**Candida albicans Glyoxalase 3 (GLX3)**

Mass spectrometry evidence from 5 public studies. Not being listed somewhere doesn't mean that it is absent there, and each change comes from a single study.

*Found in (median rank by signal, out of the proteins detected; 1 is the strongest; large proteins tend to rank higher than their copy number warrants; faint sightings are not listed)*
- cultured cells — no. 180 of 3600 (3 studies, 54 to 540)
- bone marrow-derived macrophages (Mus musculus with Candida albicans) — no. 310 of 9300 (1 study)

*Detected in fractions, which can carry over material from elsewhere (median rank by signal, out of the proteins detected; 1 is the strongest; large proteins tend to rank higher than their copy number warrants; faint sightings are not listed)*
- biofilm, extracellular vesicles — no. 47 of 400 (1 study)

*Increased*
- Candida albicans cells | gid5 deletion vs wild type | 2x (n=3)
- Candida albicans cells | 60 min copper stress vs before copper, wild type | 1.5x (n=2)

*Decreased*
- Candida albicans SC5314 cells | Spider medium vs YNB minimal medium | 2.5x (n=4)